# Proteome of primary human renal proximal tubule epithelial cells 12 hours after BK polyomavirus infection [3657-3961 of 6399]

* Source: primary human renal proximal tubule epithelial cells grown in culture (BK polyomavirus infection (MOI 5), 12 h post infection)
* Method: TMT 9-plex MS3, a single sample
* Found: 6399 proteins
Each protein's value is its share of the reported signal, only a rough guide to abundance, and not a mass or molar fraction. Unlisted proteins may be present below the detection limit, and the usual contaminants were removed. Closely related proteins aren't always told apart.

Rank	Gene name	Protein	Share (ppm)
3657	FHOD1	FH1/FH2 domain-containing protein 1	45
3658	ECT2	Protein ECT2	45
3659	SMC6	Structural maintenance of chromosomes protein 6	45
3660	PNMA2	Paraneoplastic antigen Ma2	45
3661	ENDOD1	Endonuclease domain-containing 1 protein	45
3662	C1QBP	Complement component 1 Q subcomponent-binding protein, mitochondrial	45
3663	CMTR1	Cap-specific mRNA (nucleoside-2'-O-)-methyltransferase 1	45
3664	PHACTR4	Phosphatase and actin regulator 4	45
3665	CDC23	Cell division cycle protein 23 homolog	45
3666	RBM19	Probable RNA-binding protein 19	45
3667	RASA1	Ras GTPase-activating protein 1	45
3668	RPTOR	Regulatory-associated protein of mTOR	45
3669	HSPA14	Heat shock 70 kDa protein 14	45
3670	TACO1	Translational activator of cytochrome c oxidase 1	45
3671	GNPTAB	N-acetylglucosamine-1-phosphotransferase subunits alpha/beta	45
3672	ALKBH5	RNA demethylase ALKBH5	45
3673	FILIP1L	Filamin A-interacting protein 1-like	45
3674	VGF	Neurosecretory protein VGF	45
3675	NME3	Nucleoside diphosphate kinase 3	45
3676	RBM42	RNA-binding protein 42	45
3677	FGD5	FYVE, RhoGEF and PH domain-containing protein 5	45
3678	SETD7	Histone-lysine N-methyltransferase SETD7	45
3679	UTP3	Something about silencing protein 10	45
3680	RBMS3	RNA-binding motif, single-stranded-interacting protein 3	45
3681	URI1	Unconventional prefoldin RPB5 interactor 1	45
3682	TBCK	TBC domain-containing protein kinase-like protein	45
3683	BBX	HMG box transcription factor BBX	45
3684	PSME3IP1	PSME3-interacting protein	45
3685	CIC	Protein capicua homolog	45
3686	ADISSP	Adipose-secreted signaling protein	44
3687	ACSL5	Long-chain-fatty-acid--CoA ligase 5	44
3688	UBQLN2	Ubiquilin-2	44
3689	FANCI	Fanconi anemia group I protein	44
3690	TARS3	Threonine--tRNA ligase 2, cytoplasmic	44
3691	TERF2IP	Telomeric repeat-binding factor 2-interacting protein 1	44
3692	MTO1	5-taurinomethyluridine-[tRNA] synthase subunit MTO1, mitochondrial	44
3693	PAAF1	Proteasomal ATPase-associated factor 1	44
3694	CES2	Cocaine esterase	44
3695	EMC2	ER membrane protein complex subunit 2	44
3696	NAA25	N-alpha-acetyltransferase 25, NatB auxiliary subunit	44
3697	AGPAT5	1-acyl-sn-glycerol-3-phosphate acyltransferase epsilon	44
3698	HOOK2	Protein Hook homolog 2	44
3699	SLC16A7	Monocarboxylate transporter 2	44
3700	IGFBP5	Insulin-like growth factor-binding protein 5	44
3701	PIP4P1	Type 1 phosphatidylinositol 4,5-bisphosphate 4-phosphatase	44
3702	RBM22	Pre-mRNA-splicing factor RBM22	44
3703	ARHGEF11	Rho guanine nucleotide exchange factor 11	44
3704	RAB31	Ras-related protein Rab-31	44
3705	PPIL3	Peptidyl-prolyl cis-trans isomerase-like 3	44
3706	ATP11C	Phospholipid-transporting ATPase IG	44
3707	MTA1	Metastasis-associated protein MTA1	44
3708	INTS2	Integrator complex subunit 2	44
3709	PTTG1IP	Pituitary tumor-transforming gene 1 protein-interacting protein	44
3710	LIAT1	Protein LIAT1	44
3711	NFU1	NFU1 iron-sulfur cluster scaffold homolog, mitochondrial	44
3712	MRPS7	28S ribosomal protein S7, mitochondrial	44
3713	STBD1	Starch-binding domain-containing protein 1	44
3714	OSTF1	Osteoclast-stimulating factor 1	44
3715	ABCB4	Phosphatidylcholine translocator ABCB4	44
3716	ACP2	Lysosomal acid phosphatase	44
3717	IGSF3	Immunoglobulin superfamily member 3	44
3718	GCFC2	Intron Large complex component GCFC2	44
3719	METTL25	Probable methyltransferase-like protein 25	44
3720	TOM1L2	TOM1-like protein 2	44
3721	SMARCC1	SWI/SNF complex subunit SMARCC1	44
3722	RUSF1	RUS family member 1	44
3723	SFSWAP	Splicing factor, suppressor of white-apricot homolog	44
3724	CYB5B	Cytochrome b5 type B	44
3725	MINPP1	Multiple inositol polyphosphate phosphatase 1	44
3726	PPP4R3A	Serine/threonine-protein phosphatase 4 regulatory subunit 3A	44
3727	KANK1	KN motif and ankyrin repeat domain-containing protein 1	44
3728	MRPL22	39S ribosomal protein L22, mitochondrial	44
3729	CTSV	Cathepsin L2	44
3730	DAZAP1	DAZ-associated protein 1	44
3731	SBF1	Myotubularin-related protein 5	43
3732	RAB23	Ras-related protein Rab-23	43
3733	CFDP1	Craniofacial development protein 1	43
3734	NT5DC3	5'-nucleotidase domain-containing protein 3	43
3735	SERPINI1	Neuroserpin	43
3736	LYRM4	LYR motif-containing protein 4	43
3737	CLUAP1	Clusterin-associated protein 1	43
3738	MLPH	Melanophilin	43
3739	RABEP2	Rab GTPase-binding effector protein 2	43
3740	MYCBP	c-Myc-binding protein	43
3741	CBX5	Chromobox protein homolog 5	43
3742	TIA1	Cytotoxic granule associated RNA binding protein TIA1	43
3743	ALDOB	Fructose-bisphosphate aldolase B	43
3744	MVD	Diphosphomevalonate decarboxylase	43
3745	APPBP2	Amyloid protein-binding protein 2	43
3746	SLC12A4	Solute carrier family 12 member 4	43
3747	COL12A1	Collagen alpha-1(XII) chain	43
3748	SRR	Serine racemase	43
3749	RBP1	Retinol-binding protein 1	43
3750	ANKZF1	tRNA endonuclease ANKZF1	43
3751	CUEDC2	CUE domain-containing protein 2	43
3752	CDK17	Cyclin-dependent kinase 17	43
3753	CYP51A1	Lanosterol 14-alpha demethylase	43
3754	WDR48	WD repeat-containing protein 48	43
3755	RNPS1	RNA-binding protein with serine-rich domain 1	43
3756	RNASEH2B	Ribonuclease H2 subunit B	43
3757	ZDHHC2	Palmitoyltransferase ZDHHC2	43
3758	SNX27	Sorting nexin-27	43
3759	FERRY3	Ferry endosomal RAB5 effector complex subunit 3	43
3760	SMAD2	Mothers against decapentaplegic homolog 2	43
3761	COPS7B	COP9 signalosome complex subunit 7b	43
3762	DUS3L	tRNA-dihydrouridine(47) synthase [NAD(P)(+)]-like	43
3763	DCP1B	mRNA-decapping enzyme 1B	43
3764	GOSR1	Golgi SNAP receptor complex member 1	43
3765	TEC	Tyrosine-protein kinase Tec	43
3766	NUDCD2	NudC domain-containing protein 2	43
3767	ELP4	Elongator complex protein 4	43
3768	TIMM50	Mitochondrial import inner membrane translocase subunit TIM50	43
3769	CHCHD6	MICOS complex subunit MIC25	43
3770	KEAP1	Kelch-like ECH-associated protein 1	43
3771	GMPPA	Mannose-1-phosphate guanylyltransferase regulatory subunit alpha	43
3772	ECD	Protein ecdysoneless homolog	43
3773	LRCH3	DISP complex protein LRCH3	43
3774	SMYD4	Protein-lysine N-methyltransferase SMYD4	42
3775	PLEKHG3	Pleckstrin homology domain-containing family G member 3	42
3776	PTPRK	Receptor-type tyrosine-protein phosphatase kappa	42
3777	HSPA13	Heat shock 70 kDa protein 13	42
3778	CDYL	Chromodomain Y-like protein	42
3779	CTPS2	CTP synthase 2	42
3780	NCK2	Cytoplasmic protein NCK2	42
3781	EXOSC5	Exosome complex component RRP46	42
3782	ATF2	Cyclic AMP-dependent transcription factor ATF-2	42
3783	PHKG2	Phosphorylase b kinase gamma catalytic chain, liver/testis isoform	42
3784	SLC38A9	Neutral amino acid transporter 9	42
3785	NKTR	NK-tumor recognition protein	42
3786	SDC1	Syndecan-1	42
3787	GXYLT1	Glucoside xylosyltransferase 1	42
3788	TTC9	Tetratricopeptide repeat protein 9A	42
3789	DHPS	Deoxyhypusine synthase	42
3790	RFC1	Replication factor C subunit 1	42
3791	RIMOC1	RAB7A-interacting MON1-CCZ1 complex subunit 1	42
3792	HSD17B8	(3R)-3-hydroxyacyl-CoA dehydrogenase	42
3793	SCRN2	Secernin-2	42
3794	TRIM24	Transcription intermediary factor 1-alpha	42
3795	XRCC4	DNA repair protein XRCC4	42
3796	CPPED1	Serine/threonine-protein phosphatase CPPED1	42
3797	TRIM32	E3 ubiquitin-protein ligase TRIM32	42
3798	CORO2B	Coronin-2B	42
3799	KATNA1	Katanin p60 ATPase-containing subunit A1	42
3800	UNC84A	Unc-84 homolog A (C. elegans)	42
3801	UQCRH	Cytochrome b-c1 complex subunit 6, mitochondrial	42
3802	EVI5L	EVI5-like protein	42
3803	ELFN2	Protein phosphatase 1 regulatory subunit 29	41
3804	GIPC1	PDZ domain-containing protein GIPC1	41
3805	SMARCAD1	SWI/SNF-related matrix-associated actin-dependent regulator of chromatin subfamily A containing DEAD/H box 1	41
3806	GOLIM4	Golgi integral membrane protein 4	41
3807	RGS3	Regulator of G-protein signaling 3	41
3808	SIK2	Serine/threonine-protein kinase SIK2	41
3809	RELB	Transcription factor RelB	41
3810	HMGB3	High mobility group protein B3	41
3811	RAB43	Ras-related protein Rab-43	41
3812	HYPK	Huntingtin-interacting protein K	41
3813	AGTPBP1	Cytosolic carboxypeptidase 1	41
3814	GNB1	Guanine nucleotide-binding protein G(I)/G(S)/G(T) subunit beta-1	41
3815	SRXN1	Sulfiredoxin-1	41
3816	PPIL2	RING-type E3 ubiquitin-protein ligase PPIL2	41
3817	MAN1A2	Mannosyl-oligosaccharide 1,2-alpha-mannosidase IB	41
3818	ASCC2	Activating signal cointegrator 1 complex subunit 2	41
3819	TOR4A	Torsin-4A	41
3820	MRTFB	Myocardin-related transcription factor B	41
3821	MICAL1	[F-actin]-monooxygenase MICAL1	41
3822	NUP37	Nucleoporin Nup37	41
3823	TTC21B	Tetratricopeptide repeat protein 21B	41
3824	PLEKHA1	Pleckstrin homology domain-containing family A member 1	41
3825	BLVRA	Biliverdin reductase A	41
3826	ARF5	ADP-ribosylation factor 5	41
3827	TSPAN6	Tetraspanin-6	41
3828	TRAF2	TNF receptor-associated factor 2	41
3829	TDRD3	Tudor domain-containing protein 3	41
3830	ADI1	Acireductone dioxygenase	41
3831	FAM120B	Constitutive coactivator of peroxisome proliferator-activated receptor gamma	41
3832	MED24	Mediator of RNA polymerase II transcription subunit 24	41
3833	RPE	Ribulose-phosphate 3-epimerase	41
3834	SLCO4C1	Solute carrier organic anion transporter family member 4C1	41
3835	MSI2	RNA-binding protein Musashi homolog 2	41
3836	MED8	Mediator of RNA polymerase II transcription subunit 8	41
3837	CTNNAL1	Alpha-catulin	41
3838	FCSK	L-fucose kinase	41
3839	TBC1D8B	TBC1 domain family member 8B	41
3840	ZNHIT6	Box C/D snoRNA protein 1	41
3841	NUP188	Nucleoporin NUP188	41
3842	ARL6	ADP-ribosylation factor-like protein 6	41
3843	FBXO22	F-box only protein 22	41
3844	GATD1	Glutamine amidotransferase-like class 1 domain-containing protein 1	41
3845	FGD4	FYVE, RhoGEF and PH domain-containing protein 4	41
3846	EIF6	Eukaryotic translation initiation factor 6	41
3847	TBC1D22B	TBC1 domain family member 22B	41
3848	SLC33A1	Acetyl-coenzyme A transporter 1	41
3849	GET4	Golgi to ER traffic protein 4 homolog	41
3850	CDK5	Cyclin-dependent kinase 5	40
3851	KIFAP3	Kinesin-associated protein 3	40
3852	QSOX2	Sulfhydryl oxidase 2	40
3853	THTPA	Thiamine-triphosphatase	40
3854	EPHX2	Bifunctional epoxide hydrolase 2	40
3855	GALNT1	Polypeptide N-acetylgalactosaminyltransferase 1	40
3856	RALGAPB	Ral GTPase-activating protein subunit beta	40
3857	FAM234A	Protein FAM234A	40
3858	GEMIN8	Gem-associated protein 8	40
3859	SORBS3	Vinexin	40
3860	RNASEH2A	Ribonuclease H2 subunit A	40
3861	LZTS2	Leucine zipper putative tumor suppressor 2	40
3862	LPIN2	Phosphatidate phosphatase LPIN2	40
3863	CDK16	Cyclin-dependent kinase 16	40
3864	EMG1	Ribosomal RNA small subunit methyltransferase NEP1	40
3865	KANK2	KN motif and ankyrin repeat domain-containing protein 2	40
3866	TANGO6	Transport and Golgi organization protein 6 homolog	40
3867	CXorf38	Uncharacterized protein CXorf38	40
3868	NUDT15	Nucleotide triphosphate diphosphatase NUDT15	40
3869	FHIP2A	FHF complex subunit HOOK interacting protein 2A	40
3870	RNF167	E3 ubiquitin-protein ligase RNF167	40
3871	MIF	Macrophage migration inhibitory factor	40
3872	RELL1	RELT-like protein 1	40
3873	ALG9	Alpha-1,2-mannosyltransferase ALG9	40
3874	HOGA1	4-hydroxy-2-oxoglutarate aldolase, mitochondrial	40
3875	HRAS	GTPase HRas	40
3876	DEGS1	Sphingolipid delta(4)-desaturase DES1	40
3877	DECR2	Peroxisomal 2,4-dienoyl-CoA reductase [(3E)-enoyl-CoA-producing]	40
3878	LRRC8D	Volume-regulated anion channel subunit LRRC8D	40
3879	FAR1	Fatty acyl-CoA reductase 1	40
3880	TARBP2	RISC-loading complex subunit TARBP2	40
3881	MRPL13	Large ribosomal subunit protein uL13m	40
3882	VPS25	Vacuolar protein-sorting-associated protein 25	40
3883	TMEM115	Transmembrane protein 115	40
3884	ARFGEF3	Brefeldin A-inhibited guanine nucleotide-exchange protein 3	40
3885	ATP11B	Phospholipid-transporting ATPase IF	40
3886	PPP1CA	Serine/threonine-protein phosphatase PP1-alpha catalytic subunit	40
3887	MSH3	DNA mismatch repair protein Msh3	40
3888	TECPR1	Tectonin beta-propeller repeat-containing protein 1	40
3889	KIF4A	Chromosome-associated kinesin KIF4A	40
3890	HEATR6	HEAT repeat-containing protein 6	40
3891	FDFT1	Squalene synthase	40
3892	MRM3	rRNA methyltransferase 3, mitochondrial	40
3893	GFER	FAD-linked sulfhydryl oxidase ALR	40
3894	TBC1D24	TBC1 domain family member 24	40
3895	NDRG3	Protein NDRG3	40
3896	EIF4E2	Eukaryotic translation initiation factor 4E type 2	40
3897	TDRKH	Tudor and KH domain-containing protein	40
3898	SLC17A5	Sialin	40
3899	CREB1	Cyclic AMP-responsive element-binding protein 1	40
3900	ODR4	Protein odr-4 homolog	40
3901	NADK2	NAD kinase 2, mitochondrial	40
3902	SLC35B2	Adenosine 3'-phospho 5'-phosphosulfate transporter 1	40
3903	GSDMD	Gasdermin-D	40
3904	KIFC1	Kinesin-like protein KIFC1	40
3905	SETD1A	Histone-lysine N-methyltransferase SETD1A	40
3906	SLC30A1	Proton-coupled zinc antiporter SLC30A1	39
3907	MUL1	Mitochondrial ubiquitin ligase activator of NFKB 1	39
3908	BCL2L2	Bcl-2-like protein 2	39
3909	SMDT1	Essential MCU regulator, mitochondrial	39
3910	GRWD1	Glutamate-rich WD repeat-containing protein 1	39
3911	SPTLC3	Serine palmitoyltransferase 3	39
3912	TSPAN3	Tetraspanin-3	39
3913	TIMM8A	Mitochondrial import inner membrane translocase subunit Tim8 A	39
3914	AGTRAP	Type-1 angiotensin II receptor-associated protein	39
3915	MKNK1	MAP kinase-interacting serine/threonine-protein kinase 1	39
3916	NUF2	Kinetochore protein Nuf2	39
3917	COPE	Coatomer subunit epsilon	39
3918	MAPK8IP3	C-Jun-amino-terminal kinase-interacting protein 3	39
3919	SNX25	Sorting nexin-25	39
3920	RRAGD	Ras-related GTP-binding protein D	39
3921	TGFBR2	TGF-beta receptor type-2	39
3922	PKD2	Polycystin-2	39
3923	APTX	Aprataxin	39
3924	CIAO2B	Cytosolic iron-sulfur assembly component 2B	39
3925	AATF	Protein AATF	39
3926	LLPH	Protein LLP homolog	39
3927	PLEKHG1	Pleckstrin homology domain-containing family G member 1	39
3928	TBCC	Tubulin-specific chaperone C	39
3929	GMIP	GEM-interacting protein	39
3930	CAAP1	Caspase activity and apoptosis inhibitor 1	39
3931	INPP5F	Phosphatidylinositide phosphatase SAC2	39
3932	IREB2	Iron-responsive element-binding protein 2	39
3933	EPHB1	Ephrin type-B receptor 1	39
3934	PAXX	Protein PAXX	39
3935	TUT1	Speckle targeted PIP5K1A-regulated poly(A) polymerase	39
3936	TENT4B	Terminal nucleotidyltransferase 4B	39
3937	CDS2	Phosphatidate cytidylyltransferase 2	38
3938	ERCC3	General transcription and DNA repair factor IIH helicase/translocase subunit XPB	38
3939	NR2C2AP	Nuclear receptor 2C2-associated protein	38
3940	BLTP1	Bridge-like lipid transfer protein family member 1	38
3941	RRP15	RRP15-like protein	38
3942	ZDHHC17	Palmitoyltransferase ZDHHC17	38
3943	DCUN1D1	DCN1-like protein 1	38
3944	NKIRAS2	NF-kappa-B inhibitor-interacting Ras-like protein 2	38
3945	TTL	Tubulin--tyrosine ligase	38
3946	KMT2A	Histone-lysine N-methyltransferase 2A	38
3947	PIP5K1C	Phosphatidylinositol 4-phosphate 5-kinase type-1 gamma	38
3948	POLR2H	DNA-directed RNA polymerases I, II, and III subunit RPABC3	38
3949	SCAF4	SR-related and CTD-associated factor 4	38
3950	CTH	Cystathionine gamma-lyase	38
3951	ANKRD50	Ankyrin repeat domain-containing protein 50	38
3952	AFG2A	ATPase family gene 2 protein homolog A	38
3953	CASKIN2	Caskin-2	38
3954	FAM111B	Serine protease FAM111B	38
3955	WDR59	GATOR2 complex protein WDR59	38
3956	KAZN	Kazrin	38
3957	CRIM1	Cysteine-rich motor neuron 1 protein	38
3958	ACSM3	Acyl-coenzyme A synthetase ACSM3, mitochondrial	38
3959	PPP2R5E	Serine/threonine-protein phosphatase 2A 56 kDa regulatory subunit epsilon isoform	38
3960	RPUSD2	Pseudouridylate synthase RPUSD2	38
3961	MRS2	Magnesium transporter MRS2 homolog, mitochondrial	38